== Macaca fascicularis ATP2B4 (Calcium-transporting ATPase) ==

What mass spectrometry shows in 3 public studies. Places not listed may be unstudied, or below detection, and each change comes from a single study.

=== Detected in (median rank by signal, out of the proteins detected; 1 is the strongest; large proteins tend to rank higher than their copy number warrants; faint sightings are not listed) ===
- sperm | no. 150 of 1500 (1 study)
- liver | no. 2400 of 4300 (1 study)

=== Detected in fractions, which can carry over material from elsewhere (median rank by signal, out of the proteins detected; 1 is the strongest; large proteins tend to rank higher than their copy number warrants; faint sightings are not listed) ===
- cerebral cortex, synaptosomes | no. 360 of 7900 (1 study)